Title: Glycylaspartic acid

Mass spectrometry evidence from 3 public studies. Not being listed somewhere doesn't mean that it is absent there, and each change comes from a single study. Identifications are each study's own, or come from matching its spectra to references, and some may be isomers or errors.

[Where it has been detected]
  U2OS cells (Homo sapiens); 1 study
  clear cell renal cell carcinoma (Homo sapiens); 1 study
  kidney (Homo sapiens); 1 study
  Fh1fl/fl cells (Mus musculus); 1 study
  Fh1-/- cells (Mus musculus); 1 study